Triosephosphate isomerase, chloroplastic (LOC100799358), Glycine max [C6T7V6]

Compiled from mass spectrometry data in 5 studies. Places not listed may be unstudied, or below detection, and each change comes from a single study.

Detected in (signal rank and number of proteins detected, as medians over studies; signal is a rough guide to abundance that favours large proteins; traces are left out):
  alternative protein food	rank 250 of 4300 (1 study)
  leaf	rank 310 of 1300 (2 studies, 170 to 440)
  seed	rank 720 of 3500 (1 study)
  leaf (Glycine max with Tetranychus urticae)	rank 400 of 840 (1 study)
  tofu	rank 510 of 1300 (1 study)